**Cricetulus griseus I79_011714 Polymerase I and transcript release factor**

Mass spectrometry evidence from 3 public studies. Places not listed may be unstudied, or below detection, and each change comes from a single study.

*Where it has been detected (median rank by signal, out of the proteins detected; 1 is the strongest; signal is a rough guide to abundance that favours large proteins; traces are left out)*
  V79 cells [no. 660 of 2200 (1 study)]
  CHO cells [no. 530 of 1100 (1 study)]

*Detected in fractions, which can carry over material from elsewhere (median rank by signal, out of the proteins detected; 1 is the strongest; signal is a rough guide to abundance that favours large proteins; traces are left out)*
  CHO cells, subcellular fractions pooled [no. 66 of 4600 (1 study)]